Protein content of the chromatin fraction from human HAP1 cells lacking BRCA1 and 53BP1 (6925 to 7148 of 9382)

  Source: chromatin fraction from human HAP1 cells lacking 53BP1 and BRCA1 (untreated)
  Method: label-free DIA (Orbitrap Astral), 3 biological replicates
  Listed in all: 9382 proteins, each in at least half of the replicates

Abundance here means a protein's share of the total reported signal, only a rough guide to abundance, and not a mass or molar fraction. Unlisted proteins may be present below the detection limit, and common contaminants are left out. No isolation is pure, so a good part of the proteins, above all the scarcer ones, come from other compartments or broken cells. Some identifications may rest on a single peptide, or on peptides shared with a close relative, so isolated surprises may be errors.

rank	gene	accession	name	amount (ppm)	usual_location
6925	CLU	P10909	Clusterin	8.3	secreted and cytoplasm
6926	TYSND1	Q2T9J0	Peroxisomal leader peptide-processing protease	8.3	peroxisome
6927	HDAC4	P56524	Histone deacetylase 4	8.3	nucleus and cytoplasm
6928	APPBP2	Q92624	Amyloid protein-binding protein 2	8.3	nucleus and cytoplasm
6929	KCTD8	Q6ZWB6	BTB/POZ domain-containing protein KCTD8	8.3	presynaptic cell membrane and postsynaptic cell membrane
6930	CMIP	Q8IY22	C-Maf-inducing protein	8.3	nucleus and cytoplasm
6931	NCOA7	Q8NI08	Nuclear receptor coactivator 7	8.3	nucleus
6932	BBS4	Q96RK4	BBSome complex member BBS4	8.2	cytoplasm and cytoskeleton
6933	PLEKHO2	Q8TD55	Pleckstrin homology domain-containing family O member 2	8.2	
6934	ATAD2B	Q9ULI0	ATPase family AAA domain-containing protein 2B	8.2	nucleus
6935	GNPTG	Q9UJJ9	N-acetylglucosamine-1-phosphotransferase subunit gamma	8.2	secreted and Golgi
6936	PIPOX	Q9P0Z9	Peroxisomal sarcosine oxidase	8.2	peroxisome
6937	PCTP	Q9UKL6	Phosphatidylcholine transfer protein	8.2	cytoplasm
6938	ADCY9	O60503	Adenylate cyclase type 9	8.2	cell membrane
6939	TRUB2	O95900	Pseudouridylate synthase TRUB2, mitochondrial	8.2	mitochondrion
6940	CNTRL	Q7Z7A1	Centriolin	8.2	cytoplasm and cytoskeleton
6941	ATF6B	Q99941	Cyclic AMP-dependent transcription factor ATF-6 beta	8.2	endoplasmic reticulum and nucleus
6942	ALKBH1	Q13686	Nucleic acid dioxygenase ALKBH1	8.2	nucleus and mitochondrion
6943	SDHAF2	Q9NX18	Succinate dehydrogenase assembly factor 2, mitochondrial	8.2	mitochondrion
6944	MED26	O95402	Mediator of RNA polymerase II transcription subunit 26	8.2	nucleus
6945	ZNF217	O75362	Zinc finger protein 217	8.2	nucleus
6946	MYBL2	P10244	Myb-related protein B	8.2	nucleus
6947	CEP120	Q8N960	Centrosomal protein of 120 kDa	8.2	cytoplasm and cytoskeleton
6948	ABHD6	Q9BV23	Monoacylglycerol lipase ABHD6	8.2	late endosome membrane and lysosome
6949	RPS6KA4	O75676	Ribosomal protein S6 kinase alpha-4	8.2	nucleus
6950	GPC6	Q9Y625	Glypican-6	8.2	cell membrane and secreted
6951	TSC1	Q92574	Hamartin	8.2	lysosome and cytoplasm
6952	FRMD8	Q9BZ67	FERM domain-containing protein 8	8.2	cytoplasm and cytosol
6953	ACSF2	Q96CM8	Medium-chain acyl-CoA ligase ACSF2, mitochondrial	8.2	mitochondrion
6954	APOOL	Q6UXV4	MICOS complex subunit MIC27	8.2	mitochondrion
6955	MPC2	O95563	Mitochondrial pyruvate carrier 2	8.2	mitochondrion
6956	CBFA2T2/RUNX1T1	O43439	Protein CBFA2T2	8.2	nucleus
6957	PAX6	P26367	Paired box protein Pax-6	8.2	nucleus
6958	SRSF8	Q9BRL6	Serine/arginine-rich splicing factor 8	8.2	nucleus
6959	ATAT1	Q5SQI0	Alpha-tubulin N-acetyltransferase 1	8.2	cytoplasm and membrane
6960	RHOF	Q9HBH0	Rho-related GTP-binding protein RhoF	8.2	cell membrane and cytoplasm
6961	PCNX1	Q96RV3	Pecanex-like protein 1	8.1	membrane
6962	ELF4	Q99607	ETS-related transcription factor Elf-4	8.1	nucleus and pml body
6963	AKTIP	Q9H8T0	AKT-interacting protein	8.1	cytoplasm and cell membrane
6964	UBE2Q2	Q8WVN8	Ubiquitin-conjugating enzyme E2 Q2	8.1	cytoplasm
6965	DEPTOR	Q8TB45	DEP domain-containing mTOR-interacting protein	8.1	lysosome
6966	AIRIM	Q9NX04	AFG2-interacting ribosome maturation factor	8.1	nucleus and cytoplasm
6967	PLPP6	Q8IY26	Polyisoprenoid diphosphate/phosphate phosphohydrolase PLPP6	8.1	endoplasmic reticulum and nucleus
6968	PPFIBP2	Q8ND30	Liprin-beta-2	8.1	
6969	SNAP47	Q5SQN1	Synaptosomal-associated protein 47	8.1	endomembrane system and cytoplasm
6970	ZNF114	Q8NC26	Zinc finger protein 114	8.1	nucleus
6971	DLX1/DLX5/DLX6	P56177	Homeobox protein DLX-1	8.1	nucleus
6972	RRAGD	Q9NQL2	Ras-related GTP-binding protein D	8.1	cytoplasm and nucleus
6973	ATP7B	P35670	Copper-transporting ATPase 2	8.1	Golgi and late endosome
6974	SEZ6	Q53EL9	Seizure protein 6 homolog	8.1	cell membrane
6975	NOSTRIN	Q8IVI9	Nostrin	8.1	cell membrane and cytoplasmic vesicle
6976	WRN	Q14191	Bifunctional 3'-5' exonuclease/ATP-dependent helicase WRN	8.1	nucleus and nucleolus
6977	EEPD1	Q7L9B9	Endonuclease/exonuclease/phosphatase family domain-containing protein 1	8.1	
6978	MARCHF6	O60337	E3 ubiquitin-protein ligase MARCHF6	8.1	endoplasmic reticulum
6979	HAAO	P46952	3-hydroxyanthranilate 3,4-dioxygenase	8.1	cytoplasm and cytosol
6980	CDCA7	Q9BWT1	Cell division cycle-associated protein 7	8.1	nucleus and cytoplasm
6981	PAQR4	Q8N4S7	Progestin and adipoQ receptor family member 4	8.1	Golgi
6982	SYN3	O14994	Synapsin-3	8.1	cytoplasmic vesicle and secretory vesicle
6983	BANP	Q8N9N5	Protein BANP	8.1	nucleus and cytoplasm
6984	USP37	Q86T82	Ubiquitin carboxyl-terminal hydrolase 37	8.1	nucleus and chromosome
6985	MMACHC	Q9Y4U1	Cyanocobalamin reductase / alkylcobalamin dealkylase	8.1	cytoplasm and cytosol
6986	SLX4	Q8IY92	Structure-specific endonuclease subunit SLX4	8.1	nucleus
6987	LENG9	Q96B70	Leukocyte receptor cluster member 9	8.1	
6988	CEP170B	Q9Y4F5	Centrosomal protein of 170 kDa protein B	8.1	cytoplasm and cytoskeleton
6989	FGF13	Q92913	Fibroblast growth factor 13	8.1	nucleus and cytoplasm
6990	RAB2B	Q8WUD1	Ras-related protein Rab-2B	8.1	cell membrane and endoplasmic reticulum
6991	ZMYM1	Q5SVZ6	Zinc finger MYM-type protein 1	8	nucleus
6992	TFEC/MITF	O14948	Transcription factor EC	8	nucleus
6993	ATP9B	O43861	Probable phospholipid-transporting ATPase IIB	8	Golgi
6994	HEATR6	Q6AI08	HEAT repeat-containing protein 6	8	
6995	RPAIN	Q86UA6	RPA-interacting protein	8	cytoplasm and nucleus
6996	REXO1	Q8N1G1	RNA exonuclease 1 homolog	8	nucleus
6997	CD58	P19256	Lymphocyte function-associated antigen 3	8	cell membrane
6998	USP40	Q9NVE5	Ubiquitin carboxyl-terminal hydrolase 40	8	
6999	TENT2	Q6PIY7	Poly(A) RNA polymerase GLD2	8	cytoplasm and nucleus
7000	CEP104	O60308	Centrosomal protein of 104 kDa	8	cell projection and cilium
7001	RASSF7	Q02833	Ras association domain-containing protein 7	8	cytoplasm and cytoskeleton
7002	SEMA6B	Q9H3T3	Semaphorin-6B	8	cell membrane
7003	SNX33	Q8WV41	Sorting nexin-33	8	cytoplasm and cytosol
7004	OPHN1	O60890	Oligophrenin-1	8	postsynapse and presynapse
7005	STK11	Q15831	Serine/threonine-protein kinase STK11	8	nucleus and cytoplasm
7006	SP2	Q02086	Transcription factor Sp2	8	nucleus
7007	ZNF358	Q9NW07	Zinc finger protein 358	8	nucleus
7008	TMEM62	Q0P6H9	Transmembrane protein 62	8	membrane
7009	ORC1	Q13415	Origin recognition complex subunit 1	8	nucleus
7010	RPUSD1	Q9UJJ7	RNA pseudouridylate synthase domain-containing protein 1	8	
7011	FBXL4	Q9UKA2	F-box/LRR-repeat protein 4	8	cytoplasm and nucleus
7012	ZSCAN25	Q6NSZ9	Zinc finger and SCAN domain-containing protein 25	8	nucleus
7013	EVI5L	Q96CN4	EVI5-like protein	8	
7014	BCL2	P10415	Apoptosis regulator Bcl-2	8	mitochondrion and nucleus
7015	RNF10	Q8N5U6	E3 ubiquitin-protein ligase RNF10	8	cytoplasm and nucleus
7016	DAP	P51397	Death-associated protein 1	8	
7017	DYNC2LI1	Q8TCX1	Cytoplasmic dynein 2 light intermediate chain 1	8	Golgi and cytoplasm
7018	GREB1L	Q9C091	GREB1-like protein	7.9	membrane
7019	NAA38	Q9BRA0	N-alpha-acetyltransferase 38, NatC auxiliary subunit	7.9	cytoplasm and nucleus
7020	TTYH2	Q9BSA4	Protein tweety homolog 2	7.9	cell membrane
7021	PTPN14	Q15678	Tyrosine-protein phosphatase non-receptor type 14	7.9	cytoplasm and cytoskeleton
7022	CLCN5	P51795	H(+)/Cl(-) exchange transporter 5	7.9	Golgi and endosome membrane
7023	PLEKHG4	Q58EX7	Puratrophin-1	7.9	
7024	LAPTM4B	Q86VI4	Lysosomal-associated transmembrane protein 4B	7.9	endomembrane system and late endosome membrane
7025	FAM118B	Q9BPY3	Protein FAM118B	7.9	nucleus and cajal body
7026	TMEM50A	O95807	Transmembrane protein 50A	7.9	membrane
7027	MGRN1	O60291	E3 ubiquitin-protein ligase MGRN1	7.9	early endosome and cytoplasm
7028	ICE1	Q9Y2F5	Little elongation complex subunit 1	7.9	nucleus and cajal body
7029	REPIN1	Q9BWE0	DNA-binding protein REPIN1	7.9	nucleus and cytoplasm
7030	CMC2	Q9NRP2	COX assembly mitochondrial protein 2 homolog	7.9	mitochondrion
7031	BTBD8	Q5XKL5	BTB/POZ domain-containing protein 8	7.9	cell projection and axon
7032	SLC38A9	Q8NBW4	Neutral amino acid transporter 9	7.9	lysosome and late endosome membrane
7033	SOCS2	O14508	Suppressor of cytokine signaling 2	7.9	cytoplasm
7034	ITM2B	Q9Y287	Integral membrane protein 2B	7.9	Golgi and cell membrane
7035	FOXP4	Q8IVH2	Forkhead box protein P4	7.9	nucleus
7036	AKT3	Q9Y243	RAC-gamma serine/threonine-protein kinase	7.9	nucleus and cytoplasm
7037	ZNF724	A8MTY0	Zinc finger protein 724	7.8	nucleus
7038	ADGRL1	O94910	Adhesion G protein-coupled receptor L1	7.8	cell membrane and cell projection
7039	MSANTD2	Q6P1R3	Myb/SANT-like DNA-binding domain-containing protein 2	7.8	
7040	PNISR	Q8TF01	Arginine/serine-rich protein PNISR	7.8	nucleus
7041	TMEM35B	Q8NCS4	Transmembrane protein 35B	7.8	membrane
7042	HPS3	Q969F9	BLOC-2 complex member HPS3	7.8	cytoplasm and cytosol
7043	CNOT8	Q9UFF9	CCR4-NOT transcription complex subunit 8	7.8	cytoplasm and nucleus
7044	TRAPPC2/TRAPPC2B	P0DI81	Trafficking protein particle complex subunit 2	7.8	cytoplasm and perinuclear region
7045	WASHC2C	Q9Y4E1	WASH complex subunit 2C	7.8	early endosome membrane and cell membrane
7046	TENM3	Q9P273	Teneurin-3	7.8	cell membrane and cell projection
7047	ZKSCAN8	Q15776	Zinc finger protein with KRAB and SCAN domains 8	7.8	nucleus
7048	LGALS8	O00214	Galectin-8	7.8	cytoplasmic vesicle and cytoplasm
7049	CHN1	P15882	N-chimaerin	7.8	
7050	SLC16A10	Q8TF71	Monocarboxylate transporter 10	7.8	cell membrane and basolateral cell membrane
7051	OSBPL5	Q9H0X9	Oxysterol-binding protein-related protein 5	7.8	endoplasmic reticulum
7052	CAPN7	Q9Y6W3	Calpain-7	7.8	nucleus
7053	FCHSD2	O94868	F-BAR and double SH3 domains protein 2	7.8	cytoplasm and cell junction
7054	ACTN2	P35609	Alpha-actinin-2	7.8	cytoplasm and myofibril
7055	CLUAP1	Q96AJ1	Clusterin-associated protein 1	7.8	cell projection and cilium
7056	ZNF14	P17017	Zinc finger protein 14	7.8	nucleus
7057	CAMK4	Q16566	Calcium/calmodulin-dependent protein kinase type IV	7.8	cytoplasm and nucleus
7058	FGD3	Q5JSP0	FYVE, RhoGEF and PH domain-containing protein 3	7.8	cytoplasm and cytoskeleton
7059	RICTOR	Q6R327	Rapamycin-insensitive companion of mTOR	7.8	cell membrane and endoplasmic reticulum
7060	GCA	P28676	Grancalcin	7.7	cytoplasm and cytoplasmic granule membrane
7061	NID1	P14543	Nidogen-1	7.7	secreted and extracellular space
7062	MARK1	Q9P0L2	Serine/threonine-protein kinase MARK1	7.7	cell membrane and cytoplasm
7063	ALKBH2	Q6NS38	DNA oxidative demethylase ALKBH2	7.7	nucleus and nucleolus
7064	CAVIN1	Q6NZI2	Caveolae-associated protein 1	7.7	membrane and caveola
7065	PGAP2	Q9UHJ9	Acyltransferase PGAP2	7.7	Golgi
7066	SPATA33	Q96N06	Spermatogenesis-associated protein 33	7.7	cytoplasm and cytosol
7067	NEK4	P51957	Serine/threonine-protein kinase Nek4	7.7	cell projection and cilium
7068	ZNF395	Q9H8N7	Zinc finger protein 395	7.7	cytoplasm and nucleus
7069	PUSL1	Q8N0Z8	tRNA pseudouridine synthase-like 1	7.7	
7070	CTDSPL/CTDSP1	O15194	CTD small phosphatase-like protein	7.7	nucleus
7071	GSDMA	Q96QA5	Gasdermin-A	7.7	cytoplasm and perinuclear region
7072	CDK18	Q07002	Cyclin-dependent kinase 18	7.7	
7073	G6PC3	Q9BUM1	Glucose-6-phosphatase 3	7.7	endoplasmic reticulum
7074	PWWP2B	Q6NUJ5	PWWP domain-containing protein 2B	7.7	
7075	PPIP5K1	Q6PFW1	Inositol hexakisphosphate and diphosphoinositol-pentakisphosphate kinase 1	7.7	cytoplasm and cytosol
7076	TMEM164	Q5U3C3	Transmembrane protein 164	7.7	membrane
7077	GRAMD4	Q6IC98	GRAM domain-containing protein 4	7.7	mitochondrion and endoplasmic reticulum
7078	SREBF1	P36956	Sterol regulatory element-binding protein 1	7.7	endoplasmic reticulum and Golgi
7079	CHCHD6	Q9BRQ6	MICOS complex subunit MIC25	7.7	mitochondrion
7080	IFT88	Q13099	Intraflagellar transport protein 88 homolog	7.7	cytoplasm and cytoskeleton
7081	HSPG2	P98160	Basement membrane-specific heparan sulfate proteoglycan core protein	7.7	secreted and extracellular space
7082	MEIS3P2	A8K0S8	Putative homeobox protein Meis3-like 2	7.7	nucleus
7083	GGCX	P38435	Vitamin K-dependent gamma-carboxylase	7.7	endoplasmic reticulum
7084	NAA20	P61599	N-alpha-acetyltransferase 20	7.7	cytoplasm and nucleus
7085	DOLPP1	Q86YN1	Dolichyldiphosphatase 1	7.7	endoplasmic reticulum
7086	SERINC1	Q9NRX5	Serine incorporator 1	7.7	endoplasmic reticulum
7087	FANCM	Q8IYD8	Fanconi anemia group M protein	7.7	nucleus
7088	ITPRIP	Q8IWB1	Inositol 1,4,5-trisphosphate receptor-interacting protein	7.7	cell membrane and nucleus
7089	RPGR	Q92834	X-linked retinitis pigmentosa GTPase regulator	7.6	cytoplasm and cytoskeleton
7090	TP53INP2	Q8IXH6	Tumor protein p53-inducible nuclear protein 2	7.6	cytoplasm and cytosol
7091	RELL1	Q8IUW5	RELT-like protein 1	7.6	cell membrane
7092	TNFAIP2	Q03169	Tumor necrosis factor alpha-induced protein 2	7.6	
7093	MVB12B	Q9H7P6	Multivesicular body subunit 12B	7.6	endosome and late endosome membrane
7094	MICAL2	O94851	[F-actin]-monooxygenase MICAL2	7.6	nucleus and cytoplasm
7095	SYCE1	Q8N0S2	Synaptonemal complex central element protein 1	7.6	nucleus and chromosome
7096	CLHC1	Q8NHS4	Clathrin heavy chain linker domain-containing protein 1	7.6	
7097	SPRTN	Q9H040	DNA-dependent metalloprotease SPRTN	7.6	nucleus and chromosome
7098	ZHX1	Q9UKY1	Zinc fingers and homeoboxes protein 1	7.6	nucleus
7099	PANX1	Q96RD7	Pannexin-1	7.6	cell membrane and endoplasmic reticulum
7100	WDFY3	Q8IZQ1	WD repeat and FYVE domain-containing protein 3	7.6	nucleus and cytoplasm
7101	RMND5B/RMND5A	Q96G75	E3 ubiquitin-protein transferase RMND5B	7.6	cytoplasm and cytosol
7102	CUX2/CUX1	O14529	Homeobox protein cut-like 2	7.6	nucleus
7103	USP25	Q9UHP3	Ubiquitin carboxyl-terminal hydrolase 25	7.6	cytoplasm and nucleus
7104	AP5M1	Q9H0R1	AP-5 complex subunit mu-1	7.6	cytoplasm and cytosol
7105	IFT81	Q8WYA0	Intraflagellar transport protein 81 homolog	7.6	cell projection and cilium
7106	UBOX5	O94941	RING finger protein 37	7.6	nucleus
7107	CAPN6	Q9Y6Q1	Calpain-6	7.6	cytoplasm and perinuclear region
7108	MT-CO1	P00395	Cytochrome c oxidase subunit 1	7.6	mitochondrion
7109	PHF19	Q5T6S3	PHD finger protein 19	7.6	nucleus
7110	SPA17	Q15506	Sperm surface protein Sp17	7.6	membrane
7111	SNAPC3	Q92966	snRNA-activating protein complex subunit 3	7.6	nucleus
7112	AADAT	Q8N5Z0	Kynurenine/alpha-aminoadipate aminotransferase, mitochondrial	7.6	mitochondrion
7113	SIMC1	Q8NDZ2	SUMO-interacting motif-containing protein 1	7.5	nucleus and pml body
7114	ARNT	P27540	Aryl hydrocarbon receptor nuclear translocator	7.5	nucleus
7115	NDFIP1	Q9BT67	NEDD4 family-interacting protein 1	7.5	endosome membrane and Golgi
7116	ASNSD1	Q9NWL6	Asparagine synthetase domain-containing protein 1	7.5	
7117	NACA4P	Q9BZK3	Putative nascent polypeptide-associated complex subunit alpha-like protein	7.5	
7118	NET1	Q7Z628	Neuroepithelial cell-transforming gene 1 protein	7.5	cytoplasm and nucleus
7119	TADA2A	O75478	Transcriptional adapter 2-alpha	7.5	nucleus and chromosome
7120	CRACR2A	Q9BSW2	EF-hand calcium-binding domain-containing protein 4B	7.5	cytoplasm and cytoskeleton
7121	TAB3	Q8N5C8	TGF-beta-activated kinase 1 and MAP3K7-binding protein 3	7.5	
7122	WDR19	Q8NEZ3	WD repeat-containing protein 19	7.5	cell projection and cilium
7123	ETV6	P41212	Transcription factor ETV6	7.5	nucleus
7124	C9orf72	Q96LT7	Guanine nucleotide exchange factor C9orf72	7.5	cytoplasm and nucleus
7125	HCK	P08631	Tyrosine-protein kinase HCK	7.5	lysosome and membrane
7126	INPP1	P49441	Inositol polyphosphate 1-phosphatase	7.5	
7127	ZFP62	Q8NB50	Zinc finger protein 62 homolog	7.5	nucleus
7128	TADA1	Q96BN2	Transcriptional adapter 1	7.5	nucleus
7129	G2E3	Q7L622	G2/M phase-specific E3 ubiquitin-protein ligase	7.5	nucleus and nucleolus
7130	CHPF2	Q9P2E5	Chondroitin sulfate glucuronyltransferase	7.5	Golgi
7131	DPF3	Q92784	Zinc finger protein DPF3	7.5	nucleus
7132	SLC25A46	Q96AG3	Mitochondrial outer membrane protein SLC25A46	7.5	mitochondrion
7133	RHOBTB3	O94955	Rho-related BTB domain-containing protein 3	7.5	Golgi
7134	EPC1	Q9H2F5	Enhancer of polycomb homolog 1	7.5	nucleus and cytoplasm
7135	DXO	O77932	Decapping and exoribonuclease protein	7.5	nucleus
7136	SEMA4C	Q9C0C4	Semaphorin-4C	7.5	postsynaptic density membrane and cytoplasmic vesicle
7137	ARL6	Q9H0F7	ADP-ribosylation factor-like protein 6	7.5	cell projection and cilium membrane
7138	CRTC3	Q6UUV7	CREB-regulated transcription coactivator 3	7.5	nucleus and cytoplasm
7139	DZIP3	Q86Y13	E3 ubiquitin-protein ligase DZIP3	7.5	cytoplasm
7140	ASB1	Q9Y576	Ankyrin repeat and SOCS box protein 1	7.5	cytoplasm
7141	CECR2	Q9BXF3	Chromatin remodeling regulator CECR2	7.5	nucleus
7142	MMAA	Q8IVH4	Methylmalonic aciduria type A protein, mitochondrial	7.5	mitochondrion and cytoplasm
7143	CDPF1	Q6NVV7	Cysteine-rich DPF motif domain-containing protein 1	7.5	
7144	ABHD13	Q7L211	Protein ABHD13	7.5	membrane
7145	CP	P00450	Ceruloplasmin	7.4	secreted
7146	SUN1	O94901	SUN domain-containing protein 1	7.4	nucleus
7147	TTC39C	Q8N584	Tetratricopeptide repeat protein 39C	7.4	
7148	KDM4F/KDM4D	A0A1W2PPD8	Probable lysine-specific demethylase 4F	7.4	nucleus